Title: Shiftless antiviral inhibitor of ribosomal frameshifting protein homolog (SHFL) in Bos taurus

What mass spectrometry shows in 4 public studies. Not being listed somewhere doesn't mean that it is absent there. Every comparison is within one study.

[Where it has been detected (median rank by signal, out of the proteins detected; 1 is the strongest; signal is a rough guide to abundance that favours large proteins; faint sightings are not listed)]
4-6 cell embryo: no. 580 of 1600 (1 study)
8-12 cell embryo: no. 870 of 1600 (1 study)
embryo: no. 1100 of 1700 (1 study)
testis: no. 2900 of 4400 (1 study)

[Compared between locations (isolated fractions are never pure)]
ovarian cortex vs ovarian medulla [Bos taurus decellularized extracellular matrix]: 2x lower (n=10)